Title: Os03g0803000 – Os03g0803000 protein in Oryza sativa

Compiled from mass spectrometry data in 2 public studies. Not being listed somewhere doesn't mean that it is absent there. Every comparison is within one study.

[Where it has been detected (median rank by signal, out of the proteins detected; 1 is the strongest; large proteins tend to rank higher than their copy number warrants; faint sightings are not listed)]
- seed  rank 680 of 6000 (1 study)
- leaf  rank 1400 of 9100 (2 studies, 350 to 2400)

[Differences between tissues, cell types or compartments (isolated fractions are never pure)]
- seed vs leaf — Oryza sativa — 1.5x lower (n=3)